# T-cell leukemia homeobox protein 3 (TLX3) in Homo sapiens

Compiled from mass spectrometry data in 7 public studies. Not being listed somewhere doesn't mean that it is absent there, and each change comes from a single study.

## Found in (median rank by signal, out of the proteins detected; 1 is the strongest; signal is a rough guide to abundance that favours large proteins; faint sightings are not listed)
Merkel cell carcinoma xenograft tumor (Homo sapiens with Mus musculus): no. 2500 of 11000 (1 study)
HPB-ALL cells: no. 1800 of 3200 (1 study)
cancer cell lines: no. 4800 of 7300 (1 study)
Flp-In T-REx 293 cells: no. 5800 of 8300 (1 study)
Huh7 cells: no. 7500 of 11000 (1 study)

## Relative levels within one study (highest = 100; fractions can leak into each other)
DND-41 cells 100, HPB-ALL cells 61, SUP-B15 cells 10, LC4-1 cells 8, down to MOLT-13 cells 4

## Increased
human NGN3-inducible iPSC-derived neurons (NGN3m line) differentiated in culture; day 3 vs day 0 of doxycycline-induced NGN3 differentiation: quantified only in Day 3 (n=3)

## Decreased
human NGN3-inducible iPSC-derived neurons (NGN3m line) differentiated in culture; day 5 vs day 3 of doxycycline-induced NGN3 differentiation: 1.9-fold (n=3)